== Septin-type G domain-containing protein (PLEOSDRAFT_1057992) in Pleurotus ostreatus ==

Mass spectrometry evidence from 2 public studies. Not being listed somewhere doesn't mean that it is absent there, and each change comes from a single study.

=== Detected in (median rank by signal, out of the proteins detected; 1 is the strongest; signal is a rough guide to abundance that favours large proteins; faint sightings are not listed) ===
- cultured cells  rank 2400 of 3500 (2 studies, 2200 to 2500)

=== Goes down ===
- xylose only vs glucose only as carbon source [Pleurotus ostreatus mycelium grown in submerged culture]: 1.8× (n=2)
- 70% glucose/30% xylose vs glucose only as carbon source [Pleurotus ostreatus mycelium grown in submerged culture]: 1.5× (n=2)